**MTMR14 Myotubularin related protein 14 in Sus scrofa**

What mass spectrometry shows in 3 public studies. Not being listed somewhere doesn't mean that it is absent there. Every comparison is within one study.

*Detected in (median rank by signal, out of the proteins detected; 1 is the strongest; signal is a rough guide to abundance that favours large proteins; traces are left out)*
  oocytes  #1100 of 1700 (1 study)
  pancreatic ductal organoids  #4000 of 8300 (1 study)
  pancreas  #4400 of 6900 (1 study)